## PF3D7_1412200 MORN repeat protein, Plasmodium falciparum

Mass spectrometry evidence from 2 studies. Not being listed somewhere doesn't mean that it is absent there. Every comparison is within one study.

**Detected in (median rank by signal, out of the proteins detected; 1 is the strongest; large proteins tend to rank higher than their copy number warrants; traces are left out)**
- stage V gametocytes  rank 1100 of 2300 (1 study)
- cultured cells  rank 2600 of 4200 (1 study)

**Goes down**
- Plasmodium falciparum parasites in cultured human red blood cells, whole cell lysate; GID2 knockout vs wild type: 1.9x (n=5)
- Plasmodium falciparum IGP2 gametocytes in cultured human red blood cells; DPL deletion vs wild type, day 6: 3.6x (n=4)
- Plasmodium falciparum IGP2 gametocytes in cultured human red blood cells; DPL deletion vs wild type, day 9: 6.2x (n=4)
- Plasmodium falciparum IGP2 gametocytes in cultured human red blood cells; DPL deletion vs wild type, day 12: 6x (n=4)